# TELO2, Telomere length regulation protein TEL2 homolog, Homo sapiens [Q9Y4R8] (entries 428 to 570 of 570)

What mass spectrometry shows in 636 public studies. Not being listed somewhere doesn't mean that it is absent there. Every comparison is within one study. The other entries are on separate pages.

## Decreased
  40 µM berberine vs DMSO control — human HCT116 colon cancer cells — 3.1x (n=3, technical repeats)
  AAV5 triple transfection (72 h) vs mock transfection — human FreeStyle 293-F (HEK293) suspension cells — 1.5x (n=3)
  MRPS27 knockout vs wild type — human HEK293 cells — 3.5x (n=4)
  MRPS31 knockout vs wild type — human HEK293 cells — 4.3x (n=4)
  BI03058451 (1 µM, 24 h) vs DMSO — human HEK293 cells — 1.5x (n=3)
  cycloheximide (100 µg/ml, 24 h) vs DMSO — human HEK293 cells — 1.5x (n=3)
  CC-885 (1 µM, 24 h) vs DMSO — human HEK293 cells — 1.5x (n=3)
  COX6B1 knockout vs wild type — human HEK293 cells — 1.7x (n=3)
  ATP5F1B knockout vs wild type — human HEK293 cells — 1.7x (n=3)
  hypoxia (1% O2, 1 week) vs normoxia (21% O2) — human HEK293 wild-type cells — 1.7x (n=3)
  doxycycline-induced SPG7 E409Q vs uninduced (DMSO) — human HEK cells with inducible His-tagged SPG7 — 1.6x (n=5)
  chronic heat stress 39 °C for 1 day vs 37 °C, Hsp90α knockout — human HEK293T cells — 1.6x (n=3)
  chronic heat stress 39 °C for 1 day vs 37 °C, Hsp90β knockout — human HEK293T cells — 1.6x (n=3)
  DMAC1 knockout vs wild type — human HEK293T cells — 1.9x (n=3)
  NDUFB10 knockout vs wild type — human HEK293T cells — 1.6x (n=3)
  narciclasine (24 h) vs DMSO — human HMC3 microglial cells — 1.5x (n=3)
  miR-940 overexpression vs control pre-miR transfection — human HT-1080 fibrosarcoma cells — 2.6x (n=4)
  PHD2 and GSTP1 double knockout vs control — human HT29 colorectal cancer cells — 1.9x (n=3)
  ionizing radiation-induced senescence vs proliferating cells — human hTERT RPE-1 retinal pigment epithelial cells — 3x (n=4)
  Inflachromene (5 days) vs untreated — proliferative early-passage human IMR90 lung fibroblasts — 2x (n=3)
  DMAG-17 (3 days) vs untreated — proliferative early-passage human IMR90 lung fibroblasts — 2.7x (n=3)
  serum starvation (0.01% FBS, 1 day) vs complete medium — proliferative early-passage human IMR90 lung fibroblasts — 1.9x (n=3)
  Ngn2-induced neurons (18 days) vs hiPSCs — human hiPSC-derived Ngn2-induced neurons vs human hiPSCs — 2.1x (n=2)
  day 4 vs day 0 of neuronal differentiation — H9 human embryonic stem cells differentiating into induced neurons by NGN2 induction — 1.6x (n=2)
  day 6 vs day 0 of neuronal differentiation — H9 human embryonic stem cells differentiating into induced neurons by NGN2 induction — 1.7x (n=2)
  day 8 vs day 0 of neuronal differentiation — H9 human embryonic stem cells differentiating into induced neurons by NGN2 induction — 1.8x (n=2)
  day 10 vs day 0 of neuronal differentiation — H9 human embryonic stem cells differentiating into induced neurons by NGN2 induction — 1.8x (n=2)
  day 12 vs day 0 of neuronal differentiation — H9 human embryonic stem cells differentiating into induced neurons by NGN2 induction — 1.8x (n=2)
  9 days of differentiation vs undifferentiated iPSCs — human iPSC-derived NGN2-induced glial-free excitatory neurons (igNeurons) differentiated from iPSCs — 2.9x (n=3)
  day 40 neurons vs undifferentiated iPSCs — human iPSC-derived NGN2-induced glial-free excitatory neurons (igNeurons) differentiated from iPSCs — 4.3x (n=3)
  day 7 of neuronal induction vs undifferentiated iPSCs — human iPSC-derived cells carrying doxycycline-inducible NGN2, cultured feeder-free — 1.7x (n=3)
  day 14 of neuronal induction vs undifferentiated iPSCs — human iPSC-derived cells carrying doxycycline-inducible NGN2, cultured feeder-free — 1.6x (n=3)
  iPSC-derived endothelial cells (day 21) vs undifferentiated iPSCs — human iPSC-derived endothelial cells vs human induced pluripotent stem cells — 2.4x (n=3)
  day 17 of differentiation vs day 0 — human induced pluripotent stem cells differentiated into keratinocytes in culture — 2.7x (n=5)
  day 7 of neuronal differentiation vs undifferentiated iPSCs — human KOLF2.1J iPSCs differentiated into neurons in culture — 2.4x (n=5)
  day 10 of neuronal differentiation vs undifferentiated iPSCs — human KOLF2.1J iPSCs differentiated into neurons in culture — 2.5x (n=5)
  day 14 of neuronal differentiation vs undifferentiated iPSCs — human KOLF2.1J iPSCs differentiated into neurons in culture — 2.7x (n=5)
  day 21 of neuronal differentiation vs undifferentiated iPSCs — human KOLF2.1J iPSCs differentiated into neurons in culture — 2.7x (n=5)
  day 28 of neuronal differentiation vs undifferentiated iPSCs — human KOLF2.1J iPSCs differentiated into neurons in culture — 3.3x (n=5)
  day 4 of differentiation vs day 0 iPSCs — human Ff-I01 iPSCs differentiated into hepatocyte-like cells in 2D culture — 1.7x (n=2)
  day 7 of differentiation vs day 0 iPSCs — human Ff-I01 iPSCs differentiated into hepatocyte-like cells in 2D culture — 2.2x (n=3)
  day 9 of differentiation vs day 0 iPSCs — human Ff-I01 iPSCs differentiated into hepatocyte-like cells in 2D culture — 1.9x (n=3)
  day 11 of differentiation vs day 0 iPSCs — human Ff-I01 iPSCs differentiated into hepatocyte-like cells in 2D culture — 2.4x (n=3); this study has 3 more such comparisons
  basal-out suspension culture vs Matrigel culture, both in differentiation medium for 6 days — human jejunal enteroids derived from adult stem cells — 2.1x (n=4)
  PMA vs untreated, in SNORD91A-inactivated cells — human K562 cells with SNORD91A gene inactivated — 1.6x (n=4)
  LNCaP prostate cancer cells vs benign RWPE-1 cells, both in MEM — human LNCaP prostate cancer cells vs human RWPE-1 benign prostate epithelial cells — 1.6x (n=3)
  10 nM R1881 vs ethanol vehicle — human LNCaP cells grown in charcoal-stripped serum medium — 2.3x (n=3)
  compound T (48 h) vs DMSO — human LNCaP cells — 2.4x (n=3)
  day 15 of differentiation vs day 0, wild type — human LUHMES cells differentiated towards neurons in culture — 2.4x (n=3)
  M1 macrophages vs monocytes — monocyte-derived myeloid cells from healthy human blood donors vs monocytes from healthy human blood donors — 2.9x (n=3)
  3T3-L1A-derived extracellular vesicles (2 µg/ml, 48 h) vs untreated — human MCF-7 breast cancer cells — 1.7x (n=9)
  tamoxifen-resistant (TAMR) vs parental, both serum-starved and unstimulated — human MCF7 breast cancer cells — 2.1x (n=3)
  palbociclib (7 days) vs DMSO, in serum-containing medium — human MDA-MB-231 breast cancer cells — 1.3x (n=2)
  radioresistant vs parental (radiosensitive) — human MDA-MB-231 triple-negative breast cancer cells — 1.5x (n=3)
  doxycycline-induced EWSR1-FLI1 knockdown vs untreated — human MHH-ES-1 Ewing sarcoma cells with doxycycline-inducible EWSR1-FLI1 shRNA — 1.7x (n=3)
  JPH203 vs untreated — human MIA PaCa-2 pancreatic cancer cells — 1.3x (n=3)
  dexamethasone plus spironolactone 10 µM vs solvent control — human MM1.S multiple myeloma cells — 1.5x (n=4)
  100 nM crenolanib vs DMSO control — extracellular vesicles secreted by human MOLM-14 acute myeloid leukemia cells — 2x (n=3)
  10 nM crenolanib plus 50 nM HPI-1 vs DMSO control — extracellular vesicles secreted by human MOLM-14 acute myeloid leukemia cells — 1.6x (n=3)
  doxycycline-induced CDS2 knockout vs DMSO vehicle — human OMM2.5 uveal melanoma cells expressing Cas9 with a doxycycline-inducible CDS2 sgRNA — 1.4x (n=3)
  day 59 duct-like organoids vs day 13 pancreatic progenitors — pancreatic cells differentiated in vitro from human embryonic stem cell line HUES8 — 1.3x (n=3)
  500 nM brequinar (7 days) vs DMSO — human PaTu-8902 pancreatic cancer cells — 1.4x (n=3)
  5 uM brequinar (7 days) vs DMSO — human PaTu-8902 pancreatic cancer cells — 1.6x (n=3)
  compound T (48 h) vs DMSO — human PC3 cells — 1.9x (n=3)
  day 3 vs day 0 of neuronal induction, 2D culture — human ReNcell neural stem cells differentiated into neurons — 2.1x (n=2)
  day 8 vs day 0 of neuronal induction, 2D culture — human ReNcell neural stem cells differentiated into neurons — 2.4x (n=2)
  day 18 vs day 0 of neuronal induction, 2D culture — human ReNcell neural stem cells differentiated into neurons — 2.2x (n=2)
  10 µM TBBPA vs DMSO (8 days) — in vitro differentiated human SGBS adipocytes — 2x (n=4)
  retinoic acid (7 days) vs vehicle — human SH-SY5Y neuroblastoma cells — 1.7x (n=3)
  differentiation for 10 days vs undifferentiated, wild type — human SH-SY5Y neuroblastoma cells — 2.1x (n=3)
  500 nM decitabine vs untreated — human SKOV3-IP1 ovarian cancer cells — 1.7x (n=3)
  FB23-2 (8 µM, 24 h) vs DMSO — patient-derived SU-DIPGXIII diffuse midline glioma cells — quantified only in DMSO control (n=3)
  PMA-differentiated M0 macrophages vs undifferentiated THP-1 monocytes — PMA-differentiated human THP-1 macrophages vs human THP-1 cells — 1.6x (n=3)
  temozolomide for 6 days vs untreated — human U251 glioblastoma cells under continuous temozolomide treatment — 1.6x (n=5)
  TA shRNA knockdown vs no knockdown, both with doxycycline for 9 days — human WaGa Merkel cell carcinoma cells — 1.5x (n=3)
  TA shRNA knockdown vs wild type (10 days) — human WaGa Merkel cell carcinoma cells — 1.6x (n=3)
  aging vs control — human WI-38 fibroblast cells — 2.9x

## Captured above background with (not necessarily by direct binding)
  FLAG-SPSB1 pull-down vs empty vector pull-down — anti-FLAG pull-downs from human 293FT cells — 13x (n=4)
  3xFLAG-AMBRA1 pull-down vs 3xFLAG alone, both with pevonedistat — anti-FLAG pull-downs from human BT-12 atypical teratoid rhabdoid tumor cells — quantified only in BT12 AMBRA1 inhibitor (n=5)
  PIH1D1 BioID vs EGFP BioID, with FBS — streptavidin pull-downs of BioID-labelled proteins from human Flp-In T-REx 293 cells — 3.9x (n=3)
  PIH1D1 BioID vs EGFP BioID, starvation — streptavidin pull-downs of BioID-labelled proteins from human Flp-In T-REx 293 cells — 4.3x (n=3)
  ADAR1 p110 EAA mutant bait vs GFP control bait, no interferon — tagged-bait pull-downs from human Flp-In T-REx 293 cells — quantified only in p110 EAA untreated (n=3)
  wild-type iRhom2-3xHA pull-down vs GFP control — anti-HA immunoprecipitates from human HEK293 cells stably expressing GFP or HA-tagged mouse iRhom2 — quantified only in wild-type iRhom2 (n=3)
  GFP-FIP200 pull-down vs GFP alone, EBSS starvation for 2 h — GFP-Trap pull-downs from doxycycline-induced human Flp-In T-REx 293 cells — 2.7x (n=3)
  wild-type HA-N-MYC pull-down vs control pull-down — anti-HA pull-downs from human HEK293 cells — 2.3x (n=2)
  P44L HA-N-MYC pull-down vs control pull-down — anti-HA pull-downs from human HEK293 cells — 3x (n=2)
  wild-type GCase pull-down vs empty vector control — anti-FLAG pull-downs from human Flp-In T-REx HEK293 cells inducibly expressing V5-FLAG-tagged GCase or empty vector — 6.9x (n=2)
  E326K GCase pull-down vs empty vector control — anti-FLAG pull-downs from human Flp-In T-REx HEK293 cells inducibly expressing V5-FLAG-tagged GCase or empty vector — 7x (n=2)
  L444P GCase pull-down vs empty vector control — anti-FLAG pull-downs from human Flp-In T-REx HEK293 cells inducibly expressing V5-FLAG-tagged GCase or empty vector — 5.8x (n=2)
  FAME immunoprecipitation vs negative control immunoprecipitation — immunoprecipitates from human HEK293 cells expressing mouse FAME — 2.6x (n=6)
  STIM1-GFP pull-down vs GFP alone — anti-GFP pull-downs from whole cell lysates of human HEK293 cells — quantified only in WCL STIM1-GFP (n=3)
  GFP-MGF360-21R pull-down vs GFP alone — anti-GFP pull-downs from human HEK293 cells infected with ASFV — quantified only in MGF360-21R (n=3)
  Strep-tagged ubiquitin pull-down vs empty beads — Strep-Tactin pull-downs from human HEK293T whole cell extract — 3.8x (n=3)
  ZBTB7A-GFP pull-down vs GFP alone — anti-GFP chromatin pull-downs from human HEK293T cells with doxycycline-induced GFP-tagged protein — quantified only in ZBTB7A-GFP (n=2)
  GFP-TRIB3 pull-down vs GFP alone — anti-GFP pull-downs from human HEK293T cells transiently expressing GFP-fusion proteins — 7.6x (n=3)
  GFP-TRIB3 N-terminal deletion pull-down vs GFP alone — anti-GFP pull-downs from human HEK293T cells transiently expressing GFP-fusion proteins — 12x (n=3)
  GFP-TRIB3 C-terminal deletion pull-down vs GFP alone — anti-GFP pull-downs from human HEK293T cells transiently expressing GFP-fusion proteins — 12x (n=3)
  GFP-TRIB2 pull-down vs GFP alone — anti-GFP pull-downs from human HEK293T cells transiently expressing GFP-fusion proteins — quantified only in TRIB2 (n=3)
  ARL6IP1-FAM134B heterodimer (V1-ARL6IP1/V2-FAM134B) pull-down vs Venus control — GFP-Trap pull-downs from human HEK293T cells transiently expressing split-Venus constructs — 2.3x (n=3)
  FAM134C homodimer pull-down vs Venus fragments alone — anti-GFP pull-downs from human HEK293T cells transiently expressing split-Venus fragments — quantified only in FAM134C homodimer (n=3)
  FAM134B BiCAP pull-down vs control vector pull-down — anti-GFP BiCAP pull-downs from human HEK293T cells co-expressing V1 and V2 constructs — 2.8x (n=3)
  FAM134B BiCAP pull-down vs control vector pull-down, both with Torin 1 — anti-GFP BiCAP pull-downs from human HEK293T cells co-expressing V1 and V2 constructs — 3.6x (n=3)
  wild-type TTP-APEX2 pull-down vs GFP-APEX2 control — streptavidin pull-downs of APEX2-labelled proteins from doxycycline-induced human HEK293T cells expressing APEX2 fusion constructs — 2.2x (n=3)
  BBS6-GFP pull-down vs GFP alone — anti-GFP pull-downs from human HEK293T cells transfected with GFP constructs — quantified only in BBS6 bait (n=4)
  D-DAM21 pull-down vs L-DAM21 pull-down — streptavidin pull-downs with biotinylated monobodies from human K562 cell lysate — quantified only in D-DAM21 (n=3)
  Flag-UBL3 pull-down vs Flag empty vector — anti-FLAG pull-downs from human MDA-MB-231 cells — 24x (n=3)
  Flag-UBL3 pull-down vs Flag-UBL3 C113/114A mutant pull-down — anti-FLAG pull-downs from human MDA-MB-231 cells — 27x (n=3)
  HA-FLAG-CCNF pull-down vs HA-FLAG-TBC1D7 pull-down — anti-HA pull-downs from human SH-SY5Y cells stably expressing HA-FLAG-tagged proteins — 26x (n=3)
  Flag-Tet2CD pull-down vs empty vector pull-down — anti-FLAG pull-downs from human SW620 colon cancer cells — quantified only in SW620 Tet2CD (n=3, technical repeats)
  SLAP-Flag pull-down vs control pull-down — anti-Flag pull-downs from human SW620 colorectal cancer cells — 4.8x (n=3)
  GFP-FAM134B pull-down vs GFP alone — anti-GFP pull-downs from human U2OS cells — quantified only in FAM134B DMSO (n=3)
  G3BP1-APEX vs NES-APEX pull-down, both with DMSO and arsenate stress — streptavidin pull-downs of APEX-biotinylated proteins from tetracycline-induced human U2OS cells under sodium arsenate stress — 2x (n=3)

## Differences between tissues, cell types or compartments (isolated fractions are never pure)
  cancer-associated fibroblasts vs cancer cell lines — Homo sapiens — 1.8x higher (n=3)
  nucleus vs cytosol, resting cells — Homo sapiens CD4+ T cells — 1.7x lower (n=3)
  membrane/organelle fraction vs cytosol, resting cells — Homo sapiens CD4+ T cells — 1.8x lower (n=3)
  fibroblasts vs iPSCs — Homo sapiens — 1.6x lower (n=3)
  foreskin fibroblasts vs H9 embryonic stem cells — Homo sapiens — 1.4x lower (n=3)
  foreskin fibroblasts vs HS980 embryonic stem cells — Homo sapiens — 1.5x lower (n=3)
  microsomes vs cell lysate — human HEK293T cells expressing cleavable epitope-tagged REEP5 — 1.7x lower (n=3)
  microsomes vs cell lysate — human HEK293T cells expressing cleavable epitope-tagged SEC61b — 1.8x lower (n=3)
  HepG2 cells vs PH5CH hepatocytes — Homo sapiens — 2.5x lower (n=3)
  HT-29 cells vs iPSCs — Homo sapiens — 2.1x lower (n=3)
  hiPS cells vs HEK293 cells, both carrying inducible KRAB-dCas9 — Homo sapiens — 2.8x lower (n=3)
  liver sinusoidal endothelial cells vs hepatocytes — Homo sapiens — 6.2x higher (n=3)
  nucleus vs whole cell input — human neural stem cells — 4x lower (n=4)
  nucleus vs cytosol — human neural stem cells — 5.6x lower (n=4)
  ductal organoids vs exocrine tissue — Homo sapiens — 16x lower (n=2)
  skull vs vertebra — Homo sapiens — 1.7x higher (n=15)

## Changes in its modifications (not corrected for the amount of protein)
  K220 ubiquitination (GlyGly-Lys) (Q9Y4R8): SARS-CoV-2 infection (24 h) vs mock — human A549-ACE2 cells — quantified only in SARS-CoV-2 24 h (n=4)
  K392 ubiquitination (GlyGly-Lys) (Q9Y4R8): SARS-CoV-2 infection (24 h) vs mock — human A549-ACE2 cells — quantified only in SARS-CoV-2 24 h (n=4)
  S637 phosphorylation (Q9Y4R8): 30 min anti-IgM stimulation vs unstimulated, both with DMSO solvent — human BL-2 Burkitt lymphoma cells — 1.5x higher (n=2)
  S688 phosphorylation (Q9Y4R8): MRTX1257 (24 h) vs DMSO — human NCI-H358 lung cancer cells — 1.5x lower (n=4)
  S688 phosphorylation (Q9Y4R8): MRTX1257 (24 h) vs DMSO — human SW837 colorectal cancer cells — 1.6x lower (n=4)
  S690 phosphorylation (Q9Y4R8): MRTX1257 (24 h) vs DMSO — human MIA PaCa-2 pancreatic cancer cells — 1.5x lower (n=4)
  S836 phosphorylation (Q9Y4R8): 30 min anti-IgM stimulation vs unstimulated, both with DMSO solvent — human BL-2 Burkitt lymphoma cells — 1.5x higher (n=2)
  S836 phosphorylation (Q9Y4R8): MRTX1257 (24 h) vs DMSO — human NCI-H358 lung cancer cells — 1.5x lower (n=4)
  S836 phosphorylation (Q9Y4R8): MRTX1257 (24 h) vs DMSO — human MIA PaCa-2 pancreatic cancer cells — 1.6x lower (n=4)
  S836 phosphorylation (Q9Y4R8): cisplatin for 24 h vs untreated, V5 control cells — human OVCAR5 ovarian cancer cells — 3.3x lower (n=4)
  S836 phosphorylation (Q9Y4R8): cisplatin for 24 h vs untreated, V5-CT45 cells — human OVCAR5 ovarian cancer cells — 3.8x lower (n=4)
  S836 phosphorylation (Q9Y4R8): DYRK1A(WT)-SFB overexpression vs parental — human RPE-1 retinal pigment epithelial cells — 1.8x lower (n=4)
  S836 phosphorylation (Q9Y4R8): kinase-dead DYRK1A(K188R)-SFB vs wild-type DYRK1A-SFB overexpression — human RPE-1 retinal pigment epithelial cells — 1.8x higher (n=4)
  S836 phosphorylation (Q9Y4R8): MRTX1257 (24 h) vs DMSO — human SW837 colorectal cancer cells — 2.2x lower (n=4)
  S836 phosphorylation (Q9Y4R8): MRTX1257 (72 h) vs DMSO — human SW837 colorectal cancer cells — 2.7x lower (n=4)